== dsc2l – Desmocollin 2-like protein, Danio rerio ==

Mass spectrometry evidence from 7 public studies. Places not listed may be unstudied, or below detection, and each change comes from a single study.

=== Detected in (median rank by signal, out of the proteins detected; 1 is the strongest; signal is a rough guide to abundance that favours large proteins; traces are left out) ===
* ventricle: rank 1100 of 5000 (1 study)
* brain: rank 460 of 710 (1 study)
* larval trunk: rank 1400 of 5700 (1 study)
* atrium: rank 1400 of 5300 (1 study)
* liver: rank 1700 of 5200 (1 study)
* larva: rank 2200 of 6000 (1 study)
* sperm: rank 2300 of 4700 (1 study)
* embryo: rank 4600 of 7700 (1 study)